# Rattus norvegicus Mcoln1 Mucolipin TRP cation channel 1 [A0A8I6AQ69]

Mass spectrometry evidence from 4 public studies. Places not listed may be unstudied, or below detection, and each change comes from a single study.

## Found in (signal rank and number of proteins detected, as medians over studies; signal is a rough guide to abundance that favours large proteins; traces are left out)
INS-1E cells	no. 4500 of 10000 (1 study)
bone marrow mesenchymal stromal cells	no. 4800 of 7300 (1 study)
neurointermediate lobe of pituitary	no. 5200 of 7800 (1 study)

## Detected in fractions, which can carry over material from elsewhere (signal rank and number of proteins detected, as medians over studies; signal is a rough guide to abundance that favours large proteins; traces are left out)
L6 myoblasts, membranes	no. 1500 of 6200 (1 study)
INS-1E cells, membranes	no. 2200 of 9300 (1 study)

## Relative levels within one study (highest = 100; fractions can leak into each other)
fractions of INS-1E cells: membranes 100, nucleus 48, whole 29, cytoplasm 10

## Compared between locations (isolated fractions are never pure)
cytoplasm vs total lysate, in Rattus norvegicus INS-1E cells: 4.1x lower (n=3)
membrane fraction vs total lysate, in Rattus norvegicus INS-1E cells: 2.6x higher (n=3)
nucleus vs total lysate, in Rattus norvegicus INS-1E cells: 1.5x higher (n=3)